**Oryctolagus cuniculus PSMD1 (26S proteasome non-ATPase regulatory subunit 1)**

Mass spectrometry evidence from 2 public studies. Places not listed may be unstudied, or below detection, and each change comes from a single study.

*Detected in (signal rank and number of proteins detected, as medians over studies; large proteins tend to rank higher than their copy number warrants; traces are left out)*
heart left ventricle | no. 450 of 4300 (1 study)
liver (Oryctolagus cuniculus with Rabbit haemorrhagic disease virus) | no. 540 of 1200 (1 study)
liver | no. 590 of 1100 (1 study)